ANXA6, Annexin A6 in Bos taurus [P79134]

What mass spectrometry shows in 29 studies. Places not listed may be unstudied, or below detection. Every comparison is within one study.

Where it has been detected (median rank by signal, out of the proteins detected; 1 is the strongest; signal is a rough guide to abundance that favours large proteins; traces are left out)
- blastocyst; no. 31 of 2200 (2 studies)
- arcuate nucleus; no. 46 of 4300 (1 study)
- anterior pituitary; no. 53 of 3800 (1 study)
- granulosa cells; no. 68 of 4100 (1 study)
- corpus luteum; no. 47 of 1700 (1 study)
- cerebral cortex; no. 63 of 1200 (1 study)
- rumen epithelium; no. 130 of 3000 (1 study)
- testis; no. 170 of 4400 (1 study)
- endometrial epithelial cells; no. 140 of 1700 (1 study)
- MDBK cells (Bos taurus with Caprine alphaherpesvirus 1); no. 190 of 3100 (1 study)
- MDBK cells; no. 200 of 3100 (1 study)
- longissimus thoracis muscle; no. 87 of 600 (1 study)
- 4-6 cell embryo; no. 160 of 1600 (1 study)
- 8-12 cell embryo; no. 180 of 1600 (1 study)
- skeletal muscle; no. 110 of 580 (2 studies, 95 to 120)
- myoblasts; no. 350 of 4800 (1 study)
- liver; no. 140 of 720 (1 study)
- cumulus cells; no. 240 of 2100 (1 study)
- kidney; no. 480 of 5200 (1 study)
- embryo; no. 360 of 1700 (1 study)
- rumen wall; no. 330 of 560 (1 study)
- submandibular gland; no. 2000 of 3100 (1 study)

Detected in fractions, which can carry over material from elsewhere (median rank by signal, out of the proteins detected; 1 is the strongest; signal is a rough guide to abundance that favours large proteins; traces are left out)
- BL20 cells, extracellular vesicles (Bos taurus with Theileria annulata); no. 3 of 810 (1 study)
- liver, membranes; no. 7 of 1000 (1 study)
- rod outer segments, membranes; no. 100 of 2900 (1 study)
- blood serum, filter-retained particles; no. 210 of 1100 (1 study)
- lens cortex, insoluble fraction; no. 230 of 1200 (1 study)
- bone, guanidine HCl extract; no. 170 of 620 (1 study)
- ovarian medulla, decellularized extracellular matrix; no. 330 of 2200 (1 study)
- heart, mitochondria; no. 420 of 3500 (1 study)
- lens cortex, soluble fraction; no. 200 of 710 (1 study)
- oviduct, decellularized extracellular matrix; no. 390 of 2500 (1 study)
- ovarian cortex, decellularized extracellular matrix; no. 380 of 1900 (1 study)
- endometrium, decellularized extracellular matrix; no. 400 of 1900 (1 study)

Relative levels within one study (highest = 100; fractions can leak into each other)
- blastocyst 100, 4-6 cell embryo 28, 8-12 cell embryo 26

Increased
- mechanical injury vs uninjured [culture medium of knee articular cartilage explants from 1-2-week-old calves]: 4-fold (n=3)
- blastocyst vs 8-12 cell stage [pools of 4 in vivo-developed embryos from Holstein donor cows]: 2.4-fold (n=4)

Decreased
- estrous cycle day 8-12 vs day 5-7 [corpus luteum of German Fleckvieh dairy cows]: 1.7-fold (n=8)